Protein changes in human testis with Sertoli cell-only syndrome compared with normal spermatogenesis [1-351 of 702]

Testicular biopsies from azoospermic men with Sertoli cell-only syndrome, whose seminiferous tubules lack germ cells, were compared with biopsies showing complete spermatogenesis from men with obstructive azoospermia. The samples were formalin-fixed and paraffin-embedded and were analysed by label-free data-independent mass spectrometry.

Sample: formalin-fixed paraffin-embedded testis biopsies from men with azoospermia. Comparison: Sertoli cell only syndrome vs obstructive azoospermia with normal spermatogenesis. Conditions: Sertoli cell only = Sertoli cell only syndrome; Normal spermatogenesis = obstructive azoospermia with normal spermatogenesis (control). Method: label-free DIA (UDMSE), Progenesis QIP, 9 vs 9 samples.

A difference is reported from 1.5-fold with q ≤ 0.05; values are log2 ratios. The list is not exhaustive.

Of 2007 proteins tested, 399 were higher and 303 lower in “Sertoli cell only” than in “Normal spermatogenesis”.

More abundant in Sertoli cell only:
* RDH16 [+7.3, 9/9 agree]
* PCYOX1L [+6.4, 9/9 agree]
* ADH1C [+5.2, 9/9 agree]
* ESPN [+5.2, 9/9 agree]
* MYO5B [+5.1, 9/9 agree]
* NSUN7 [+4.8, 9/9 agree]
* HLA-H [+4.8, 9/9 agree]
* IGHG3 [+4.6, 9/9 agree]
* CPNE6 [+4.0, 9/9 agree]
* PRDM13 [+4.0, 9/9 agree]
* SEPTIN1 [+3.9, 9/9 agree]
* CHCHD6 [+3.8, 9/9 agree]
* KHDRBS1 [+3.8, 9/9 agree]
* RCN3 [+3.7, 9/9 agree]
* RAP1B/RAP1BL [+3.6, 9/9 agree]
* TMEM109 [+3.5, 9/9 agree]
* ANXA2P2 [+3.5, 9/9 agree]
* TUBB [+3.5, 9/9 agree]
* FAM9A [+3.4, 9/9 agree]
* MTAP [+3.3, 9/9 agree]
* CYS1 [+3.2, 9/9 agree]
* PMS2 [+3.2, 9/9 agree]
* LRRC75A [+3.1, 9/9 agree]
* Q9BRP9, Putative uncharacterized protein MGC13053 [+3.0, 9/9 agree]
* BARGIN/SH3BP1 [+3.0, 9/9 agree]
* XRN2 [+2.9, 7/9 agree]
* EEIG2 [+2.9, 9/9 agree]
* PDLIM2 [+2.9, 9/9 agree]
* SYCP3 [+2.9, 9/9 agree]
* GSTA3 [+2.8, 9/9 agree]
* TUBA1C [+2.8, 9/9 agree]
* ELN [+2.7, 9/9 agree]
* EEF1A2 [+2.7, 9/9 agree]
* HNRNPCL2/HNRNPCL1 [+2.7, 9/9 agree]
* EURL [+2.7, 9/9 agree]
* TUBB1 [+2.7, 9/9 agree]
* CNP [+2.7, 9/9 agree]
* PALLD [+2.6, 9/9 agree]
* ZNF14 [+2.6, 9/9 agree]
* EMILIN3 [+2.6, 8/9 agree]
* TSC22D4 [+2.6, 6/6 agree]
* KAT8 [+2.5, 9/9 agree]
* ERC1 [+2.5, 9/9 agree]
* PPIE [+2.5, 9/9 agree]
* MTERF2 [+2.5, 9/9 agree]
* GSS [+2.4, 9/9 agree]
* PGAM2 [+2.4, 9/9 agree]
* RIOX1 [+2.4, 9/9 agree]
* PDLIM5 [+2.3, 9/9 agree]
* MARCHF7 [+2.3, 9/9 agree]
* NEURL3 [+2.3, 9/9 agree]
* DENND4C [+2.2, 9/9 agree]
* NLRP8 [+2.2, 8/9 agree]
* SF1 [+2.2, 9/9 agree]
* GNA11 [+2.2, 9/9 agree]
* CAST [+2.2, 9/9 agree]
* ECI2 [+2.2, 9/9 agree]
* ABAT [+2.1, 9/9 agree]
* POSTN [+2.1, 9/9 agree]
* ATP2B3 [+2.1, 9/9 agree]
* UFL1 [+2.1, 9/9 agree]
* LUC7L2 [+2.1, 9/9 agree]
* TRIM28 [+2.1, 9/9 agree]
* GMPR [+2.1, 9/9 agree]
* RLIG1 [+2.1, 8/8 agree]
* SOD3 [+2.1, 9/9 agree]
* GPNMB [+2.0, 9/9 agree]
* BORCS6 [+2.0, 9/9 agree]
* SDR39U1 [+2.0, 9/9 agree]
* AIMP1 [+2.0, 9/9 agree]
* RPL30 [+2.0, 9/9 agree]
* PMP2 [+2.0, 9/9 agree]
* DCPS [+2.0, 9/9 agree]
* HDGFL3 [+2.0, 9/9 agree]
* DNAI3 [+2.0, 8/9 agree]
* CTNNA1 [+2.0, 9/9 agree]
* TUBA3E [+2.0, 9/9 agree]
* HLA-A [+2.0, 9/9 agree]
* ACADS [+2.0, 9/9 agree]
* CBX1 [+2.0, 9/9 agree]
* MYH8 [+2.0, 9/9 agree]
* TXNRD1 [+2.0, 9/9 agree]
* GNAI3 [+1.9, 9/9 agree]
* TNS3 [+1.9, 9/9 agree]
* POTEF [+1.9, 9/9 agree]
* BLMH [+1.9, 9/9 agree]
* PARG [+1.9, 9/9 agree]
* NID2 [+1.9, 9/9 agree]
* PLXNA4 [+1.9, 9/9 agree]
* DNMT1 [+1.9, 9/9 agree]
* IGHG2 [+1.9, 9/9 agree]
* CP [+1.9, 9/9 agree]
* FKBP5 [+1.9, 9/9 agree]
* CDK3 [+1.9, 9/9 agree]
* ZNF622 [+1.9, 9/9 agree]
* TPM2 [+1.9, 9/9 agree]
* COL14A1 [+1.9, 9/9 agree]
* CCDC185 [+1.9, 9/9 agree]
* SAR1B [+1.8, 9/9 agree]
* CLEC14A [+1.8, 9/9 agree]
* NIPSNAP1 [+1.8, 9/9 agree]
* SAFB [+1.8, 9/9 agree]
* LCP1 [+1.8, 9/9 agree]
* SUCLG1 [+1.8, 9/9 agree]
* TOP2A [+1.8, 9/9 agree]
* MAGEB4 [+1.8, 9/9 agree]
* RBMX/RBMXL1 [+1.8, 9/9 agree]
* CCAR2 [+1.7, 9/9 agree]
* RNF187 [+1.7, 9/9 agree]
* ANXA4 [+1.7, 9/9 agree]
* OPA1 [+1.7, 9/9 agree]
* RPL32 [+1.7, 9/9 agree]
* COL4A3 [+1.7, 9/9 agree]
* ASAP1 [+1.7, 9/9 agree]
* KIF5C [+1.7, 9/9 agree]
* IQGAP1 [+1.7, 9/9 agree]
* CRIP2 [+1.6, 9/9 agree]
* P4HA1 [+1.6, 9/9 agree]
* SART3 [+1.6, 9/9 agree]
* MTRR [+1.6, 9/9 agree]
* NEFM [+1.6, 9/9 agree]
* PSME1 [+1.6, 8/9 agree]
* PDGFRA [+1.6, 9/9 agree]
* CFH [+1.6, 9/9 agree]
* ADSS2 [+1.6, 9/9 agree]
* TCEAL3 [+1.6, 9/9 agree]
* TXNDC5 [+1.6, 9/9 agree]
* MYO9B [+1.6, 8/9 agree]
* PBXIP1 [+1.6, 9/9 agree]
* LAMA4 [+1.6, 9/9 agree]
* CFAP74 [+1.6, 9/9 agree]
* MAGEB3 [+1.6, 9/9 agree]
* MAP3K1 [+1.6, 9/9 agree]
* NDUFV1 [+1.6, 9/9 agree]
* ZYX [+1.6, 9/9 agree]
* RBM15 [+1.5, 9/9 agree]
* NAT2 [+1.5, 9/9 agree]
* COL3A1 [+1.5, 9/9 agree]
* CRAT [+1.5, 9/9 agree]
* ALDOC [+1.5, 9/9 agree]
* COL1A2 [+1.5, 9/9 agree]
* TRA2A [+1.5, 9/9 agree]
* LPP [+1.5, 8/9 agree]
* DGLUCY [+1.5, 9/9 agree]
* PLCXD1 [+1.5, 9/9 agree]
* MAGEB18 [+1.5, 9/9 agree]
* COPG1 [+1.5, 9/9 agree]
* ATP2A3 [+1.5, 9/9 agree]
* HSPB6 [+1.5, 8/9 agree]
* FTL [+1.5, 9/9 agree]
* PIWIL2 [+1.5, 9/9 agree]
* CAMK2B [+1.5, 9/9 agree]
* PSMD3 [+1.4, 9/9 agree]
* ERLIN2 [+1.4, 9/9 agree]
* HNRNPH2 [+1.4, 9/9 agree]
* TAF15 [+1.4, 9/9 agree]
* ATP6V1B1 [+1.4, 9/9 agree]
* MGARP [+1.4, 8/9 agree]
* TRIM36 [+1.4, 8/9 agree]
* COL18A1 [+1.4, 9/9 agree]
* CCDC88C [+1.4, 9/9 agree]
* EIF3L [+1.4, 9/9 agree]
* HNRNPA1 [+1.4, 9/9 agree]
* SH3GLB1 [+1.4, 9/9 agree]
* GBP1 [+1.4, 9/9 agree]
* PAFAH1B1 [+1.4, 9/9 agree]
* FLT4 [+1.4, 9/9 agree]
* LAMP1 [+1.4, 9/9 agree]
* PLD1 [+1.4, 9/9 agree]
* ST13/ST13P5 [+1.4, 9/9 agree]
* RPL7 [+1.4, 9/9 agree]
* GORASP2 [+1.4, 9/9 agree]
* TBCB [+1.4, 9/9 agree]
* XPNPEP1 [+1.4, 9/9 agree]
* DEUP1 [+1.3, 8/9 agree]
* FARP2 [+1.3, 9/9 agree]

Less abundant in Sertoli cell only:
* TUBA3C/TUBA3D [-6.7, 9/9 agree]
* PRSS50 [-5.6, 9/9 agree]
* ARL6IP1 [-5.0, 8/8 agree]
* DPEP3 [-4.6, 9/9 agree]
* SULT1A1 [-4.3, 7/7 agree]
* TBC1D5 [-4.2, 8/8 agree]
* TULP4 [-4.2, 9/9 agree]
* RAC2 [-4.1, 9/9 agree]
* RNF130/RNF150 [-3.8, 9/9 agree]
* RETREG2 [-3.8, 5/5 agree]
* SPANXC/SPANXD/SPANXB1/… [-3.7, 9/9 agree]
* POLR2E [-3.6, 9/9 agree]
* FGR [-3.5, 9/9 agree]
* MAK [-3.3, 9/9 agree]
* VAV2 [-3.3, 9/9 agree]
* PPP1CC [-3.3, 9/9 agree]
* H1-6/H1-5 [-3.1, 9/9 agree]
* H3C1 [-3.1, 7/7 agree]
* MAGEA8 [-3.1, 4/4 agree]
* NUMA1 [-3.1, 9/9 agree]
* RTN4 [-3.0, 8/8 agree]
* STK26 [-3.0, 9/9 agree]
* ACTL7B [-3.0, 9/9 agree]
* CSTF3 [-2.9, 9/9 agree]
* STT3B [-2.8, 9/9 agree]
* RBM17 [-2.8, 9/9 agree]
* H2BC1 [-2.8, 9/9 agree]
* H2AX/H2AC1/H2AC21 [-2.7, 9/9 agree]
* GATD3 [-2.6, 5/5 agree]
* EIF2S2 [-2.6, 9/9 agree]
* MAP3K15 [-2.6, 8/8 agree]
* RPS4Y2 [-2.6, 9/9 agree]
* ALKBH5 [-2.5, 9/9 agree]
* YBX2 [-2.5, 9/9 agree]
* MAGEB17 [-2.4, 9/9 agree]
* FAM50B/FAM50A [-2.4, 9/9 agree]
* HMOX2 [-2.3, 6/6 agree]
* SEM1 [-2.3, 8/8 agree]
* DFFA [-2.3, 9/9 agree]
* CTPS1 [-2.2, 9/9 agree]
* ATG3 [-2.2, 9/9 agree]
* HMGCLL1 [-2.2, 8/8 agree]
* TKTL1 [-2.2, 9/9 agree]
* CEP170P1 [-2.1, 9/9 agree]
* BLVRB [-2.1, 8/9 agree]
* GPX4 [-2.1, 9/9 agree]
* RBBP4 [-2.1, 9/9 agree]
* SPSB1 [-2.0, 9/9 agree]
* POLK [-2.0, 8/9 agree]
* CFAP58 [-2.0, 9/9 agree]
* ATXN10 [-2.0, 9/9 agree]
* KPNA2 [-2.0, 9/9 agree]
* RAB3C [-1.9, 9/9 agree]
* PSMD8 [-1.9, 9/9 agree]
* CCDC186 [-1.9, 9/9 agree]
* MSH6 [-1.9, 9/9 agree]
* YBX3 [-1.9, 9/9 agree]
* UCHL3 [-1.9, 9/9 agree]
* TKTL2 [-1.8, 9/9 agree]
* WARS1 [-1.8, 9/9 agree]
* MRGBP [-1.8, 9/9 agree]
* PANK2 [-1.8, 9/9 agree]
* ASPSCR1 [-1.8, 9/9 agree]
* CRKL [-1.8, 7/7 agree]
* PPP6C [-1.8, 8/8 agree]
* CLTA [-1.8, 9/9 agree]
* SF3A3 [-1.7, 9/9 agree]
* G3BP1 [-1.7, 9/9 agree]
* PRPS1L1 [-1.7, 9/9 agree]
* RPL35A [-1.7, 9/9 agree]
* UBE2L5 [-1.7, 9/9 agree]
* ZMYND10 [-1.7, 9/9 agree]
* CLPB [-1.7, 9/9 agree]
* CD2AP [-1.7, 9/9 agree]
* SLC2A14/SLC2A3 [-1.6, 9/9 agree]
* CDK9 [-1.6, 7/8 agree]
* ART3 [-1.6, 9/9 agree]
* MAGEA4/MAGEA10 [-1.6, 9/9 agree]
* NT5DC1 [-1.6, 9/9 agree]
* RANBP1 [-1.5, 9/9 agree]
* ZNF532 [-1.5, 9/9 agree]
* KCTD21 [-1.5, 8/8 agree]
* NFS1 [-1.5, 9/9 agree]
* EIF6 [-1.5, 9/9 agree]
* NOP58 [-1.5, 9/9 agree]
* SLFNL1 [-1.5, 9/9 agree]
* HSP90AA1 [-1.5, 9/9 agree]
* NTMT1 [-1.5, 9/9 agree]
* SRRM1 [-1.4, 9/9 agree]
* LUC7L [-1.4, 9/9 agree]
* STK39 [-1.4, 9/9 agree]
* ASRGL1 [-1.4, 9/9 agree]
* DYNC1I2 [-1.4, 9/9 agree]
* LACTB2 [-1.4, 9/9 agree]
* ACOT7 [-1.4, 9/9 agree]
* MYH6 [-1.3, 9/9 agree]
* BPNT1 [-1.3, 9/9 agree]
* PSMD1 [-1.3, 9/9 agree]
* PTMA [-1.3, 9/9 agree]
* H1-2 [-1.3, 9/9 agree]
* RAB33B [-1.3, 9/9 agree]
* GNAO1 [-1.3, 9/9 agree]
* TXNL1 [-1.3, 9/9 agree]
* NDUFV2 [-1.3, 9/9 agree]
* ARHGEF11 [-1.3, 7/9 agree]
* EIF5 [-1.3, 9/9 agree]
* HSPA2 [-1.3, 9/9 agree]
* PARPBP [-1.2, 9/9 agree]
* TUBB4B [-1.2, 9/9 agree]
* UBA3 [-1.2, 9/9 agree]
* PPT1 [-1.2, 9/9 agree]
* CPNE7 [-1.2, 9/9 agree]
* FAAH [-1.2, 9/9 agree]
* MPST [-1.2, 9/9 agree]
* SNRPD2 [-1.2, 9/9 agree]
* CAMK2A [-1.2, 4/5 agree]
* SRPRB [-1.2, 9/9 agree]
* PRMT1 [-1.2, 9/9 agree]
* PSMA3 [-1.1, 9/9 agree]
* PSMD9 [-1.1, 9/9 agree]
* TEX101 [-1.1, 9/9 agree]
* RAN [-1.1, 9/9 agree]
* NIPAL4 [-1.1, 8/9 agree]
* LSM2 [-1.1, 9/9 agree]
* HAGH [-1.1, 9/9 agree]
* PDAP1 [-1.1, 9/9 agree]
* CCS [-1.1, 9/9 agree]
* STRAP [-1.1, 9/9 agree]
* SNRPB/SNRPN [-1.1, 9/9 agree]
* NLRP5 [-1.1, 9/9 agree]
* SNRPD1 [-1.1, 9/9 agree]
* H2AZ1/H2AZ2 [-1.1, 9/9 agree]
* OSCP1 [-1.1, 9/9 agree]
* UBE2M [-1.0, 9/9 agree]
* RCN2 [-1.0, 9/9 agree]
* VPS50 [-1.0, 9/9 agree]
* HNRNPK [-1.0, 9/9 agree]
* NSF [-1.0, 9/9 agree]
* HNRNPF [-1.0, 9/9 agree]
* RRS1 [-1.0, 9/9 agree]
* DIXDC1 [-1.0, 8/9 agree]
* SNRPE [-1.0, 9/9 agree]
* RAB6A [-1.0, 9/9 agree]
* MCM3 [-1.0, 9/9 agree]
* EIF4G2 [-1.0, 9/9 agree]
* CSE1L [-1.0, 9/9 agree]
* TARDBP [-1.0, 9/9 agree]
* PAFAH1B2 [-1.0, 9/9 agree]
* YWHAE [-1.0, 9/9 agree]
* SNRPD3 [-1.0, 9/9 agree]
* ARL1 [-1.0, 9/9 agree]
* COPS3 [-1.0, 8/8 agree]
* ECI1 [-1.0, 9/9 agree]
* GMFB [-1.0, 7/8 agree]
* DDX4 [-1.0, 9/9 agree]
* MCM4 [-1.0, 8/9 agree]
* FXR1 [-1.0, 9/9 agree]
* HMGB2 [-1.0, 9/9 agree]
* ENO3 [-1.0, 8/9 agree]
* TCP1 [-1.0, 9/9 agree]
* PSMD13 [-1.0, 9/9 agree]
* PPME1 [-0.9, 9/9 agree]
* PSMA2 [-0.9, 9/9 agree]
* SF3B3 [-0.9, 9/9 agree]
* LRATD1 [-0.9, 8/9 agree]
* CIRBP [-0.9, 9/9 agree]
* WDR38 [-0.9, 9/9 agree]
* CCT2 [-0.9, 9/9 agree]
* DPP7 [-0.9, 8/9 agree]
* ACRBP [-0.9, 8/9 agree]
* PSMB4 [-0.9, 9/9 agree]
* PRKRA [-0.9, 9/9 agree]
* HSP90AB1 [-0.9, 9/9 agree]
* TSN [-0.9, 9/9 agree]
* HSPA6 [-0.9, 9/9 agree]

Germ-cell proteins fall sharply, among them tubulin alpha-3C, PRSS50, DPEP3, SPANX, histone H1t, ACTL7B and MAK. Somatic proteins such as RDH16, ADH1C, PCYOX1L and espin rise. These differences mainly reflect the absence of germ cells, which changes the cell composition of the tissue, rather than regulation inside Sertoli cells. Higher IGHG3 and HLA-H may indicate immune infiltration.